Macaca fascicularis Dynactin subunit 4 (DCTN4)

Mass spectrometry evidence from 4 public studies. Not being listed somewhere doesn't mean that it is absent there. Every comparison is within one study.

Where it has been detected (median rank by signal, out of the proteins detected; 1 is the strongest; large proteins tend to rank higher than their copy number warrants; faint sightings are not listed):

spinal cord  #1300 of 5200 (1 study)
cerebral cortex  #1500 of 5300 (1 study)
sperm  #950 of 1500 (1 study)
liver  #2000 of 4300 (1 study)

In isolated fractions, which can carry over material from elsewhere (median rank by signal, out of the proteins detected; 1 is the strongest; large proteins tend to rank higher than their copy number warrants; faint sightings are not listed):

cerebral cortex, synaptosomes  #820 of 7900 (1 study)